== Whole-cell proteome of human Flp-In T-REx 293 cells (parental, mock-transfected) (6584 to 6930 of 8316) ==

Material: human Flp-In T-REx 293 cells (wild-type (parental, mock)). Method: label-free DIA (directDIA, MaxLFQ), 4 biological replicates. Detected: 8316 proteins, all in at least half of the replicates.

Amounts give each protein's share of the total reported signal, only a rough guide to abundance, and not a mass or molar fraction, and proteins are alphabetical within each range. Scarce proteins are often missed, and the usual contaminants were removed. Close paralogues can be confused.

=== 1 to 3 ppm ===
ABCC5 ATP-binding cassette sub-family C member 5
ABRAXAS1 BRCA1-A complex subunit Abraxas 1
ACADL Long-chain specific acyl-CoA dehydrogenase, mitochondrial
ACOX3 Peroxisomal acyl-coenzyme A oxidase 3
ACSM3 Acyl-coenzyme A synthetase ACSM3, mitochondrial
ACVR1B Activin receptor type-1B
ADA Adenosine deaminase
ADGRL1 Adhesion G protein-coupled receptor L1
AFAP1 Actin filament-associated protein 1
AFF3 AF4/FMR2 family member 3
AFTPH Aftiphilin
AGBL5 Cytosolic carboxypeptidase-like protein 5
AHCYL2 Adenosylhomocysteinase 3
AKAP5 A-kinase anchor protein 5
ALDH1L2 Mitochondrial 10-formyltetrahydrofolate dehydrogenase
AMD1 S-adenosylmethionine decarboxylase proenzyme
AMH Muellerian-inhibiting factor
AP4B1 AP-4 complex subunit beta-1
AP5B1 AP-5 complex subunit beta-1
ARFIP2 Arfaptin-2
ARHGEF39 Rho guanine nucleotide exchange factor 39
ARHGEF5 Rho guanine nucleotide exchange factor 5
ARMC5 Armadillo repeat-containing protein 5
ASXL3 Putative Polycomb group protein ASXL3
ATP1B2 Sodium/potassium-transporting ATPase subunit beta-2
ATXN7L3 Ataxin-7-like protein 3
AZI2 5-azacytidine-induced protein 2
B4GALT5 Beta-1,4-galactosyltransferase 5
BAZ2B Bromodomain adjacent to zinc finger domain protein 2B
BBS1 BBSome complex member BBS1
BEND7 BEN domain-containing protein 7
BICC1 Protein bicaudal C homolog 1
BLOC1S5 Biogenesis of lysosome-related organelles complex 1 subunit 5
BMP7 Bone morphogenetic protein 7
BMPR2 Bone morphogenetic protein receptor type-2
BTBD1 BTB/POZ domain-containing protein 1
BTBD10 BTB/POZ domain-containing protein 10
C5orf34 Uncharacterized protein C5orf34
C6orf89 Bombesin receptor-activated protein C6orf89
CAMKK1 Calcium/calmodulin-dependent protein kinase kinase 1
CARHSP1 Calcium-regulated heat-stable protein 1
CBARP Voltage-dependent calcium channel beta subunit-associated regulatory protein
CBFA2T2 Protein CBFA2T2
CCDC66 Coiled-coil domain-containing protein 66
CCDC90B Coiled-coil domain-containing protein 90B, mitochondrial
CCN2 CCN family member 2
CDC25B M-phase inducer phosphatase 2
CDCA8 Borealin
CDON Cell adhesion molecule-related/down-regulated by oncogenes
CELSR1 Cadherin EGF LAG seven-pass G-type receptor 1
CENPL Centromere protein L
CEP104 Centrosomal protein of 104 kDa
CEP162 Centrosomal protein of 162 kDa
CEP85L Centrosomal protein of 85 kDa-like
CFAP36 Cilia- and flagella-associated protein 36
CHMP6 Charged multivesicular body protein 6
CLCN6 H(+)/Cl(-) exchange transporter 6
COA8 Cytochrome c oxidase assembly factor 8
COMMD6 COMM domain-containing protein 6
CORO2B Coronin-2B
CPE Carboxypeptidase E
CPTP Ceramide-1-phosphate transfer protein
CSGALNACT2 Chondroitin sulfate N-acetylgalactosaminyltransferase 2
DACT1 Dapper homolog 1
DCDC2 Doublecortin domain-containing protein 2
DCLRE1A DNA cross-link repair 1A protein
DDX60 Probable ATP-dependent RNA helicase DDX60
DGKD Diacylglycerol kinase delta
DIP2C Disco-interacting protein 2 homolog C
DNAJC18 DnaJ homolog subfamily C member 18
DOHH Deoxyhypusine hydroxylase
DSN1 Kinetochore-associated protein DSN1 homolog
DYNC2LI1 Cytoplasmic dynein 2 light intermediate chain 1
DYNLL1/DYNLL2 Dynein light chain 1, cytoplasmic
DZIP1 Cilium assembly protein DZIP1
E2F5 Transcription factor E2F5
E2F6 Transcription factor E2F6
EBF2 Transcription factor COE2
EIF2AK1 Eukaryotic translation initiation factor 2-alpha kinase 1
ELP6 Elongator complex protein 6
EPB41L1 Band 4.1-like protein 1
ERBB2 Receptor tyrosine-protein kinase erbB-2
EVI5L EVI5-like protein
FAAP100 Fanconi anemia core complex-associated protein 100
FAM219B Protein FAM219B
FAU Ubiquitin-like FUBI-ribosomal protein eS30 fusion protein
FBXL15 F-box/LRR-repeat protein 15
FHIT Bis(5'-adenosyl)-triphosphatase
FILIP1 Filamin-A-interacting protein 1
FMNL3 Formin-like protein 3
FOXO6 Forkhead box protein O6
FOXP2 Forkhead box protein P2
FRMD4B FERM domain-containing protein 4B
GABRB3 Gamma-aminobutyric acid receptor subunit beta-3
GALNS N-acetylgalactosamine-6-sulfatase
GBA2 Non-lysosomal glucosylceramidase
GHDC GH3 domain-containing protein
GINS1 DNA replication complex GINS protein PSF1
GLRX Glutaredoxin-1
GMCL1 Germ cell-less protein-like 1
GORAB RAB6-interacting golgin
GPANK1 G patch domain and ankyrin repeat-containing protein 1
GPC6 Glypican-6
GPD1 Glycerol-3-phosphate dehydrogenase [NAD(+)], cytoplasmic
GPM6A Neuronal membrane glycoprotein M6-a
GREB1L GREB1-like protein
GRID1 Glutamate receptor ionotropic, delta-1
HASPIN Serine/threonine-protein kinase haspin
HEBP1 Heme-binding protein 1
HECA Headcase protein homolog
HELZ2 3'-5' exoribonuclease HELZ2
HES1 Transcription factor HES-1
HINT1 Adenosine 5'-monophosphoramidase HINT1
HOMEZ Homeobox and leucine zipper protein Homez
HPS5 BLOC-2 complex member HPS5
HS1BP3 HCLS1-binding protein 3
HYCC2 Hyccin 2
ICA1L Islet cell autoantigen 1-like protein
IFNAR1 Interferon alpha/beta receptor 1
IFRD1 Interferon-related developmental regulator 1
IFT122 Intraflagellar transport protein 122 homolog
IFT46 Intraflagellar transport protein 46 homolog
IGFBP2 Insulin-like growth factor-binding protein 2
IL13RA1 Interleukin-13 receptor subunit alpha-1
INO80B INO80 complex subunit B
IP6K1 Inositol hexakisphosphate kinase 1
IQCE IQ domain-containing protein E
ITGB3BP Centromere protein R
JPT1 Jupiter microtubule associated homolog 1
KANK1 KN motif and ankyrin repeat domain-containing protein 1
KCNQ5 Potassium voltage-gated channel subfamily KQT member 5
KCTD17 BTB/POZ domain-containing protein KCTD17
KDM4B Lysine-specific demethylase 4B
KIAA1191 Putative monooxygenase p33MONOX
KIAA1586 E3 SUMO-protein ligase KIAA1586
KIZ Centrosomal protein kizuna
KLF7 Krueppel-like factor 7
KLHL13 Kelch-like protein 13
KLHL20 Kelch-like protein 20
KSR1 Kinase suppressor of Ras 1
LAMB2 Laminin subunit beta-2
LARP1B La-related protein 1B
LARP6 La-related protein 6
LCOR Ligand-dependent corepressor
LEPR Leptin receptor
LIX1L LIX1-like protein
LPIN1 Phosphatidate phosphatase LPIN1
LRR1 Leucine-rich repeat protein 1
LUM Lumican
MADD MAP kinase-activating death domain protein
MAN2C1 Alpha-mannosidase 2C1
MAP3K3 Mitogen-activated protein kinase kinase kinase 3
MAP3K6 Mitogen-activated protein kinase kinase kinase 6
MAPKAPK5 MAP kinase-activated protein kinase 5
MDM1 Nuclear protein MDM1
MEX3C RNA-binding E3 ubiquitin-protein ligase MEX3C
MFSD6 Major facilitator superfamily domain-containing protein 6
MIGA1 Mitoguardin 1
MKS1 Tectonic-like complex member MKS1
MNT Max-binding protein MNT
MOCS1 Molybdenum cofactor biosynthesis protein 1
MRPL32 Large ribosomal subunit protein bL32m
MSRB3 Methionine-R-sulfoxide reductase B3
MTERF1 Transcription termination factor 1, mitochondrial
MTF1 Metal regulatory transcription factor 1
MYO5C Unconventional myosin-Vc
N4BP2L2 NEDD4-binding protein 2-like 2
NAB1 NGFI-A-binding protein 1
NAPB Beta-soluble NSF attachment protein
NAXD ATP-dependent (S)-NAD(P)H-hydrate dehydratase
NBEAL1 Neurobeachin-like protein 1
NCOA4 Nuclear receptor coactivator 4
NDOR1 NADPH-dependent diflavin oxidoreductase 1
NDRG2 Protein NDRG2
NES Nestin
NFKB2 Nuclear factor NF-kappa-B p100 subunit
NKD2 Protein naked cuticle homolog 2
NKIRAS1 NF-kappa-B inhibitor-interacting Ras-like protein 1
NPRL3 GATOR1 complex protein NPRL3
NPTX2 Neuronal pentraxin-2
NR1D2 Nuclear receptor subfamily 1 group D member 2
NRXN3 Neurexin-3
NUDT8 Mitochondrial coenzyme A diphosphatase NUDT8
PANK1 Pantothenate kinase 1
PARVA Alpha-parvin
PATJ InaD-like protein
PCDH1 Protocadherin-1
PCIF1 mRNA (2'-O-methyladenosine-N(6)-)-methyltransferase
PEX11G Peroxisomal membrane protein 11C
PHF19 PHD finger protein 19
PHF20 PHD finger protein 20
PHYH Phytanoyl-CoA dioxygenase, peroxisomal
PIGB GPI alpha-1,2-mannosyltransferase 3
PIP4P2 Type 2 phosphatidylinositol 4,5-bisphosphate 4-phosphatase
PITX2 Pituitary homeobox 2
PLCD3 1-phosphatidylinositol 4,5-bisphosphate phosphodiesterase delta-3
PLEKHA8 Pleckstrin homology domain-containing family A member 8
PLEKHO1 Pleckstrin homology domain-containing family O member 1
PLXNA4 Plexin-A4
PNO1 RNA-binding protein PNO1
POC1B POC1 centriolar protein homolog B
POLH DNA polymerase eta
POLL DNA polymerase lambda
POP5 Ribonuclease P/MRP protein subunit POP5
PPRC1 Peroxisome proliferator-activated receptor gamma coactivator-related protein 1
PRDM6 Putative histone-lysine N-methyltransferase PRDM6
PRICKLE3 Prickle planar cell polarity protein 3
PRKAG3 5'-AMP-activated protein kinase subunit gamma-3
PRMT9 Protein arginine N-methyltransferase 9
PRNP Major prion protein
PRR36 Proline-rich protein 36
PSD3 PH and SEC7 domain-containing protein 3
PTGR2 Prostaglandin reductase 2
PTPDC1 Protein tyrosine phosphatase domain-containing protein 1
PTPN6 Tyrosine-protein phosphatase non-receptor type 6
PTRH1 Peptidyl-tRNA hydrolase
PXN Paxillin
RAB3D Ras-related protein Rab-3D
RAI2 Retinoic acid-induced protein 2
RASSF5 Ras association domain-containing protein 5
RASSF7 Ras association domain-containing protein 7
RBL1 Retinoblastoma-like protein 1
RBM18 Probable RNA-binding protein 18
REV1 DNA repair protein REV1
RIMS4 Regulating synaptic membrane exocytosis protein 4
RIPK4 Receptor-interacting serine/threonine-protein kinase 4
RLIG1 RNA ligase 1
RNF149 E3 ubiquitin-protein ligase RNF149
RNF167 E3 ubiquitin-protein ligase RNF167
RNF220 E3 ubiquitin-protein ligase RNF220
RNF8 E3 ubiquitin-protein ligase RNF8
ROGDI Protein rogdi homolog
RTL8A Retrotransposon Gag-like protein 8A
RTN4RL2 Reticulon-4 receptor-like 2
SCAND3 SCAN domain-containing protein 3
SCLT1 Sodium channel and clathrin linker 1
SEC14L2 SEC14-like protein 2
SEC22A Vesicle-trafficking protein SEC22a
SEPSECS O-phosphoseryl-tRNA(Sec) selenium transferase
SERPINI1 Neuroserpin
SETD9 SET domain-containing protein 9
SGCB Beta-sarcoglycan
SH3PXD2A SH3 and PX domain-containing protein 2A
SHQ1 Protein SHQ1 homolog
SIK2 Serine/threonine-protein kinase SIK2
SIKE1 Suppressor of IKBKE 1
SIRT7 NAD-dependent protein deacetylase sirtuin-7
SLC20A1 Sodium-dependent phosphate transporter 1
SLC22A5 Organic cation/carnitine transporter 2
SLC2A3 Solute carrier family 2, facilitated glucose transporter member 3
SLC43A2 Large neutral amino acids transporter small subunit 4
SLC4A4 Electrogenic sodium bicarbonate cotransporter 1
SLCO4C1 Solute carrier organic anion transporter family member 4C1
SLF1 SMC5-SMC6 complex localization factor protein 1
SMOC1 SPARC-related modular calcium-binding protein 1
SMURF2 E3 ubiquitin-protein ligase SMURF2
SNAPC1 snRNA-activating protein complex subunit 1
SNAPC3 snRNA-activating protein complex subunit 3
SNX25 Sorting nexin-25
SPATA2L Spermatogenesis-associated protein 2-like protein
SPIN4 Spindlin-4
SPR Sepiapterin reductase
SPRED1 Sprouty-related, EVH1 domain-containing protein 1
SPRED2 Sprouty-related, EVH1 domain-containing protein 2
STARD10 START domain-containing protein 10
STEAP2 Metalloreductase STEAP2
STK33 Serine/threonine-protein kinase 33
STN1 CST complex subunit STN1
STOM Stomatin
STOML1 Stomatin-like protein 1
STRIP2 Striatin-interacting protein 2
STX10 Syntaxin-10
SYTL5 Synaptotagmin-like protein 5
TAF13 Transcription initiation factor TFIID subunit 13
TANC2 Protein TANC2
TANGO6 Transport and Golgi organization protein 6 homolog
TBC1D10B TBC1 domain family member 10B
TBCCD1 TBCC domain-containing protein 1
TBCEL Tubulin-specific chaperone cofactor E-like protein
TEC Tyrosine-protein kinase Tec
TENT2 Poly(A) RNA polymerase GLD2
TFB1M Dimethyladenosine transferase 1, mitochondrial
TGIF1 Homeobox protein TGIF1
THAP1 THAP domain-containing protein 1
THUMPD2 U6 snRNA (guanine-N(2))-methyltransferase THUMPD2
TLN2 Talin-2
TM9SF4 Transmembrane 9 superfamily member 4
TMCC1 Transmembrane and coiled-coil domains protein 1
TMEM260 Protein O-mannosyl-transferase TMEM260
TNK2 Activated CDC42 kinase 1
TNKS2 Poly [ADP-ribose] polymerase tankyrase-2
TP53I3 Quinone oxidoreductase PIG3
TPCN1 Two pore channel protein 1
TRAF5 TNF receptor-associated factor 5
TRAPPC13 Trafficking protein particle complex subunit 13
TRAPPC14 Trafficking protein particle complex subunit 14
TRDMT1 tRNA (cytosine(38)-C(5))-methyltransferase
TRIM3 Tripartite motif-containing protein 3
TRIM35 E3 ubiquitin-protein ligase TRIM35
TRIM47 E3 ubiquitin-protein ligase TRIM47
TRNAU1AP tRNA selenocysteine 1-associated protein 1
TRPC4AP Short transient receptor potential channel 4-associated protein
TRPM7 Transient receptor potential cation channel subfamily M member 7
TRPT1 tRNA 2'-phosphotransferase 1
TSC1 Hamartin
TTC9 Tetratricopeptide repeat protein 9A
TUB Tubby protein homolog
TUT1 Speckle targeted PIP5K1A-regulated poly(A) polymerase
TXNRD3 Thioredoxin reductase 3
UFC1 Ubiquitin-fold modifier-conjugating enzyme 1
USP12 Ubiquitin carboxyl-terminal hydrolase 12
USP21 Ubiquitin carboxyl-terminal hydrolase 21
USP22 Ubiquitin carboxyl-terminal hydrolase 22
USP40 Ubiquitin carboxyl-terminal hydrolase 40
USP6NL USP6 N-terminal-like protein
UVRAG UV radiation resistance-associated gene protein
VPS37B Vacuolar protein sorting-associated protein 37B
WDR53 WD repeat-containing protein 53
WIPF1 WAS/WASL-interacting protein family member 1
WWC1 Protein KIBRA
XYLT2 Xylosyltransferase 2
YY1AP1 YY1-associated protein 1
ZBTB43 Zinc finger and BTB domain-containing protein 43
ZCCHC12 Zinc finger CCHC domain-containing protein 12
ZFP37 Zinc finger protein 37 homolog
ZMAT3 Zinc finger matrin-type protein 3
ZNF142 Zinc finger protein 142
ZNF182 Zinc finger protein 182
ZNF195 Zinc finger protein 195
ZNF205 Transcriptional repressor RHIT
ZNF276 Zinc finger protein 276
ZNF280B Zinc finger protein 280B
ZNF35 Zinc finger protein 35
ZNF410 Zinc finger protein 410
ZNF432 Zinc finger protein 432
ZNF485 Zinc finger protein 485
ZNF490 Zinc finger protein 490
ZNF529 Zinc finger protein 529
ZNF551 Zinc finger protein 551
ZNF568 Zinc finger protein 568
ZNF569 Zinc finger protein 569
ZNF574 Zinc finger protein 574
ZNF740 Zinc finger protein 740
ZNF747 Zinc finger protein 747
ZNF875 Zinc finger protein 875
ZSWIM3 Zinc finger SWIM domain-containing protein 3
ZSWIM6 Zinc finger SWIM domain-containing protein 6